Citratelyase (SCO6471) in Streptomyces coelicolor

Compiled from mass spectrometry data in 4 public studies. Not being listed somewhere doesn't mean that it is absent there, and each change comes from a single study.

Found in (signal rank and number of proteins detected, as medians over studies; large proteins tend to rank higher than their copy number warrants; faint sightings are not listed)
• cultured cells; #690 of 1800 (4 studies, 570 to 810)

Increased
• strain 8H1B vs wild type [Streptomyces coelicolor colonies grown on SFM agar]: 1.9x (n=3)
• strain 9H1B vs wild type [Streptomyces coelicolor colonies grown on SFM agar]: 2x (n=3)